Homo sapiens MICOS complex subunit MIC26 (APOO) (entries 1 to 222 of 666)

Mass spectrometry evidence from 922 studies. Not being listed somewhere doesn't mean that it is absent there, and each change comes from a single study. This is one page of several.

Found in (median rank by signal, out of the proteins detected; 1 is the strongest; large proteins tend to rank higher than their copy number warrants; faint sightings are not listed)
  Flp-In T-REx 293 cells | rank 420 of 8300 (1 study)
  temporal cortex | rank 380 of 4800 (2 studies, 310 to 450)
  heart | rank 310 of 2800 (5 studies, 270 to 1100)
  2-cell embryo | rank 460 of 6100 (1 study)
  germinal vesicle oocytes | rank 460 of 6000 (1 study)
  bile duct | rank 410 of 4600 (1 study)
  left ventricle | rank 450 of 5000 (5 studies, 220 to 620)
  occipital artery | rank 480 of 4200 (1 study)
  myocardium | rank 400 of 2800 (1 study)
  soleus muscle | rank 520 of 4700 (2 studies, 370 to 670)
  left ventricle myocardium | rank 410 of 2700 (3 studies, 130 to 540)
  interventricular septum | rank 610 of 5400 (1 study)
  glioblastoma primary cells | rank 470 of 3200 (1 study)
  heart left ventricle | rank 470 of 3100 (5 studies, 370 to 1200)
  right atrial appendage | rank 570 of 3900 (1 study)
  QBI-293 cells | rank 790 of 7000 (1 study)
  occipital cortex | rank 600 of 3800 (1 study)
  differentiated neurons | rank 580 of 3200 (1 study)
  HEK293A cells | rank 680 of 4400 (1 study)
  substantia nigra | rank 720 of 4800 (3 studies, 680 to 1300)
  jejunal enterocytes | rank 820 of 6200 (1 study)
  left atrium | rank 780 of 5300 (1 study)
  right ventricle myocardium | rank 560 of 2600 (1 study)
  hepatocyte-like cells | rank 640 of 3300 (1 study)
  MFM223 and MDA-MB-231 cells | rank 980 of 6900 (1 study)
  LGG275 astrocytoma cells | rank 860 of 5300 (1 study)
  brain | rank 820 of 4700 (5 studies, 230 to 2700)
  anterior lens capsule | rank 900 of 5500 (1 study)
  sperm | rank 770 of 4000 (7 studies, 480 to 1300)
  skin tumor | rank 990 of 6500 (1 study)
  parietal cortex | rank 750 of 3700 (1 study)
  left atrial appendage | rank 590 of 2200 (1 study)
  cerebral cortex | rank 940 of 5500 (5 studies, 820 to 1500)
  patient-derived tumoroids | rank 1000 of 6600 (1 study)
  brain organoids (Homo sapiens with Oropouche virus) | rank 930 of 5200 (1 study)
  type 1 skeletal muscle fibers | rank 560 of 1900 (1 study)
  dentate gyrus | rank 900 of 4900 (1 study)
  sensorimotor cortex | rank 740 of 3200 (1 study)
  OVSAHO cells | rank 960 of 5000 (1 study)
  HCT-15 cells | rank 1100 of 5900 (2 studies, 1000 to 1100)
  frontal cortex | rank 860 of 3900 (4 studies, 590 to 3100)
  temporal lobe | rank 870 of 3800 (1 study)
  SK-N-BE(2)-C cells | rank 1000 of 4700 (1 study)
  temporal artery | rank 940 of 4200 (1 study)
  type 2 skeletal muscle fibers | rank 640 of 1900 (1 study)
  iPSC-derived midbrain dopaminergic neurons | rank 1200 of 6800 (2 studies, 1100 to 1300)
  KM12C cells | rank 1200 of 6800 (1 study)
  middle temporal gyrus | rank 860 of 3200 (1 study)
  BT40 cells | rank 1000 of 4600 (1 study)
  thoracic aorta | rank 1300 of 6800 (1 study)
  microglia | rank 1300 of 7200 (1 study)
  skeletal muscle | rank 730 of 2300 (14 studies, middle half 490 to 810)
  RPMI-8226 cells | rank 1100 of 4900 (3 studies, 1100 to 2000)
  BT12 cells | rank 760 of 2400 (1 study)
  prefrontal cortex | rank 1100 of 5000 (2 studies, 690 to 1500)
  cardiac microtissue | rank 910 of 3300 (1 study)
  jejunal enteroids | rank 1300 of 6700 (1 study)
  hepatic progenitor cells | rank 940 of 3400 (1 study)
  lung adenocarcinoma cells | rank 1400 of 7100 (2 studies, 1200 to 1600)
  MKN45 cells | rank 810 of 2400 (1 study)
  jejunal mucosa | rank 1300 of 6400 (1 study)
  bronchial epithelial cells | rank 1000 of 3700 (1 study)
  exocrine pancreas | rank 1300 of 5800 (2 studies, 950 to 1600)
  hippocampus | rank 1100 of 4100 (4 studies, 740 to 2200)
  skeletal muscle fibers | rank 810 of 2300 (4 studies, 560 to 1100)
  KM12SM cells | rank 1400 of 6700 (1 study)
  cerebellum | rank 1000 of 3700 (5 studies, 820 to 2000)
  cardiac organoids | rank 1200 of 5200 (2 studies, 1000 to 1500)
  OV231 cells | rank 1500 of 7200 (1 study)
  motor cortex | rank 960 of 3000 (1 study)
  JHOC-5 cells | rank 1400 of 6900 (2 studies, 1400 to 1500)
  kidney cortex | rank 1200 of 4600 (2 studies, 990 to 1400)
  OMM2.5 cells | rank 1000 of 3400 (1 study)
  amygdala | rank 730 of 1700 (1 study)
  kidney | rank 960 of 3000 (7 studies, 410 to 1800)
  intrahepatic cholangiocarcinoma cell lines | rank 910 of 2700 (1 study)
  hippocampal graft (Homo sapiens with Mus musculus) | rank 1600 of 7600 (1 study)
  CA1 region of hippocampus | rank 1300 of 5300 (1 study)
  H1299 cells | rank 1500 of 7300 (3 studies, 1000 to 1700)
  entorhinal cortex | rank 1200 of 4800 (1 study)
  astrocytes (Homo sapiens with Human immunodeficiency virus 1 with Severe acute respiratory syndrome coronavirus 2) | rank 1300 of 5600 (1 study)
  KM12 cells | rank 1500 of 6700 (1 study)
  neural stem cells | rank 1700 of 8400 (2 studies, 1100 to 2200)
  MDA-MB-415 cells | rank 1200 of 4000 (1 study)
  perirhinal cortex | rank 1300 of 4900 (1 study)
  primary hepatocytes | rank 1400 of 5400 (2 studies, 1300 to 1500)
  KURAMOCHI cells | rank 1300 of 5100 (1 study)
  high-grade glioma | rank 1300 of 4600 (1 study)
  pheochromocytoma cells | rank 1100 of 3600 (1 study)
  DKFZ-BT66 cells | rank 1500 of 5700 (1 study)
  neurons | rank 1500 of 5800 (1 study)
  leukemic stem/progenitor cells | rank 1700 of 7800 (1 study)
  iPSC-derived astrocytes | rank 1600 of 6800 (4 studies, 1400 to 3200)
  stem cell-derived islets | rank 1300 of 4700 (1 study)
  OMM2.3 cells | rank 1100 of 3300 (1 study)
  mobilized peripheral blood CD34+ cells | rank 1800 of 8300 (1 study)
  LS174T cells | rank 1500 of 6000 (1 study)
  ES-2 cells | rank 1400 of 4800 (1 study)
  granulosa cells | rank 1300 of 4000 (4 studies, 960 to 2200)
  glioma stem cells | rank 1700 of 7000 (3 studies, 1200 to 1900)
  astrocytes (Homo sapiens with Severe acute respiratory syndrome coronavirus 2) | rank 1500 of 5600 (1 study)
  olfactory bulb | rank 1100 of 2700 (1 study)
  SW620 cells | rank 1700 of 6500 (5 studies, 1000 to 3000)
  adrenal gland | rank 1600 of 6300 (3 studies, 1500 to 3100)
  SU-DIPGXIII cells | rank 1100 of 2600 (1 study)
  double-positive cells | rank 1600 of 5800 (1 study)
  teratoma | rank 1200 of 3400 (1 study)
  proximal tubular epithelial cells | rank 1700 of 6400 (1 study)
  NUGC-4 cells | rank 1000 of 2300 (1 study)
  BE(2)-C cells | rank 1500 of 5400 (2 studies, 1200 to 1900)
  cerebral organoids | rank 1500 of 5400 (7 studies, 1100 to 2200)
  pancreatic islets | rank 1600 of 5800 (2 studies, 1000 to 2200)
  brainstem | rank 1300 of 4000 (1 study)
  NCI-H660 cells | rank 2100 of 9500 (1 study)
  HepaRG cells | rank 1000 of 2200 (2 studies, 930 to 1100)
  neural progenitor cells | rank 1800 of 7300 (3 studies, 1300 to 2800)
  LNCaP cells | rank 1700 of 6000 (7 studies, 1200 to 2400)
  NBL-S cells | rank 1400 of 3900 (1 study)
  differentiated neural progenitor cells | rank 1700 of 5900 (1 study)
  myotubes | rank 1300 of 3700 (2 studies, 1100 to 1500)
  SW1463 cells | rank 2000 of 8600 (1 study)
  Huh7 cells (Homo sapiens with Severe acute respiratory syndrome coronavirus 2) | rank 1900 of 7600 (1 study)
  HEK293 Flp-In cells | rank 2000 of 8400 (1 study)
  craniopharyngioma | rank 1300 of 3600 (1 study)
  oocytes | rank 970 of 1900 (1 study)
  Huh7 cells | rank 1900 of 7400 (9 studies, middle half 1500 to 2600)
  right atrium | rank 1600 of 5200 (2 studies, 770 to 2500)
  OVCAR-3 cells | rank 2100 of 8700 (2 studies, 1600 to 2600)
  iPSC-derived cardiomyocytes | rank 1300 of 3300 (7 studies, 380 to 1500)
  LX-2 cells | rank 2000 of 7300 (2 studies, 1800 to 2100)
  HMC3 cells | rank 2100 of 8100 (2 studies, 1200 to 3000)
  SK-MEL-28 cells | rank 1900 of 7000 (2 studies, 1500 to 2400)
  HAP1 cells | rank 2000 of 7100 (9 studies, middle half 1600 to 2900)
  Calu-3 cells | rank 2000 of 7400 (2 studies, 1700 to 2300)
  RH36 cells | rank 1500 of 4300 (1 study)
  premotor cortex | rank 1400 of 3700 (1 study)
  MCF10A cells | rank 1900 of 6800 (6 studies, 1700 to 3900)
  macrophages | rank 1400 of 3600 (2 studies, 740 to 2100)
  U-87 MG cells | rank 2000 of 7400 (3 studies, 1900 to 3300)
  rectal cancer | rank 1500 of 4000 (1 study)
  H460 cells | rank 1600 of 4800 (2 studies, 1400 to 1900)
  iPSC-derived cardiomyocyte differentiation culture | rank 1600 of 4400 (1 study)
  colorectal adenoma | rank 1700 of 5200 (2 studies, 1300 to 2200)
  thyroid | rank 1100 of 2000 (2 studies, 910 to 1300)
  HEK293 cells | rank 2000 of 6600 (39 studies, middle half 1500 to 2500)
  EBC-1 cells | rank 1700 of 5000 (2 studies, 1500 to 1900)
  CD4+ CAR-T cells | rank 1700 of 5100 (1 study)
  HD-MB03 cells | rank 1600 of 4300 (2 studies)
  stem cell-derived cardiomyocyte aggregates | rank 1500 of 4000 (1 study)
  medulloblastoma | rank 2100 of 7700 (2 studies, 1600 to 2600)
  liver metastasis | rank 2000 of 7000 (1 study)
  UM-UC-3 cells | rank 1600 of 4100 (2 studies, 1100 to 2100)
  T47D cells | rank 1800 of 5600 (5 studies, 1400 to 3400)
  chronic lymphocytic leukemia cells | rank 1500 of 3800 (3 studies, 1300 to 2100)
  NT2-D1 cells | rank 1700 of 4800 (1 study)
  PC-3 cells | rank 2000 of 6400 (9 studies, middle half 1800 to 2500)
  induced neurons | rank 1900 of 5900 (5 studies, 1300 to 2800)
  22Rv1 cells | rank 1800 of 5600 (6 studies, 650 to 3300)
  OPM-2 cells | rank 2200 of 8100 (1 study)
  293T cells | rank 2200 of 7600 (1 study)
  HMy2.C1R cells | rank 2200 of 7700 (1 study)
  prostate cancer cells | rank 2300 of 8400 (2 studies, 1100 to 3500)
  induced hepatocytes | rank 1900 of 5900 (1 study)
  colon goblet cells | rank 2100 of 6800 (1 study)
  iPSC-derived microglia | rank 1400 of 3100 (3 studies)
  iPSC-derived neurons | rank 2100 of 6800 (6 studies, 900 to 2800)
  293T cells (Homo sapiens with Severe acute respiratory syndrome coronavirus 2) | rank 2200 of 7600 (1 study)
  glioblastoma cells | rank 2000 of 6400 (5 studies, 1800 to 2800)
  PEO1 cells | rank 2000 of 6300 (1 study)
  prostate cancer organoids | rank 2100 of 7100 (1 study)
  blastocyst | rank 1900 of 5800 (1 study)
  CD4+ T cells | rank 2200 of 7700 (2 studies, 1200 to 3300)
  iPSC-derived dopaminergic neurons | rank 2400 of 8800 (1 study)
  paraganglioma | rank 1500 of 3500 (1 study)
  BT-20 cells | rank 2000 of 6000 (2 studies, 1500 to 2500)
  nasal epithelium ALI culture (Homo sapiens with Severe acute respiratory syndrome coronavirus 2) | rank 1700 of 4300 (1 study)
  LUHMES cells | rank 1800 of 4700 (2 studies, 1400 to 2100)
  T-REx-293 cells | rank 2200 of 7100 (2 studies, 1800 to 2600)
  nasal epithelium ALI culture | rank 1700 of 4300 (1 study)
  TT cells | rank 2400 of 8100 (1 study)
  cardiac fibroblasts | rank 1700 of 3900 (1 study)
  BT-474 cells | rank 2300 of 7700 (2 studies, 2300 to 2400)
  CD8+ CAR-T cells | rank 2100 of 6400 (1 study)
  DLD-1 cells | rank 2200 of 6600 (5 studies, 1800 to 3400)
  breast tumor | rank 1800 of 4400 (6 studies, 160 to 4500)
  DKFZ-BT40 cells | rank 2000 of 5600 (1 study)
  neuroepithelial stem cells | rank 1500 of 3200 (1 study)
  HFE145 cells | rank 1300 of 2400 (1 study)
  PSN1 cells | rank 2500 of 8900 (1 study)
  GAMG cells | rank 2200 of 7000 (2 studies, 1600 to 2900)
  ReN-derived astrocytes | rank 1300 of 2300 (1 study)
  pancreatic cancer cells | rank 2100 of 6300 (3 studies, 1100 to 3800)
  HSMM-C3 cells | rank 1800 of 4100 (1 study)
  VM-Cub-1 cells | rank 1300 of 2400 (1 study)
  SW1710 cells | rank 1400 of 2500 (1 study)
  pancreas | rank 2200 of 6200 (1 study)
  NIH:OVCAR-3 cells | rank 1900 of 4900 (1 study)
  patient-derived glioblastoma cells | rank 1800 of 4100 (1 study)
  K562 cells | rank 2200 of 6100 (19 studies, middle half 1700 to 3100)
  iPSC-derived podocytes | rank 1600 of 3400 (1 study)
  articular chondrocytes | rank 2300 of 7200 (1 study)
  esophagus | rank 2100 of 5900 (2 studies, 2000 to 2300)
  VCaP cells | rank 2200 of 6300 (2 studies, 1500 to 2900)
  CaOV3 cells | rank 2000 of 5000 (1 study)
  MIA PaCa-2 cells | rank 2200 of 6100 (9 studies, middle half 1900 to 3100)
  iPSC-derived macrophages | rank 2000 of 5300 (3 studies, 1500 to 2600)
  glioblastoma stem cells | rank 1500 of 2900 (2 studies, 1100 to 1900)
  keratinocytes | rank 1800 of 4100 (4 studies, 1300 to 2000)
  astrocytes | rank 1900 of 4800 (2 studies, 1800 to 2000)
  NCI-H2030 cells | rank 2300 of 6500 (2 studies, 1800 to 2700)
  pancreatic neuroendocrine neoplasm | rank 2400 of 7000 (1 study)
  RD cells | rank 2500 of 7700 (2 studies, 2300 to 2700)
  A2780 cells | rank 2400 of 7300 (3 studies, 2200 to 3300)
  SaOS-2 cells | rank 2400 of 7000 (1 study)
  HEK293T cells (Homo sapiens with Severe acute respiratory syndrome coronavirus 2) | rank 2000 of 5200 (1 study)
  white matter | rank 1600 of 3100 (4 studies, 480 to 1700)
  cancer cell lines | rank 2300 of 6600 (1 study)
  platelets | rank 1800 of 3800 (2 studies, 850 to 2700)
  kidney organoids | rank 1800 of 3800 (2 studies, 1400 to 2100)
  mitral valve | rank 1600 of 3000 (1 study)
  AC16 cells | rank 2300 of 6500 (2 studies, 1900 to 2700)
  induced pluripotent stem cells | rank 2500 of 7300 (15 studies, middle half 1900 to 2800)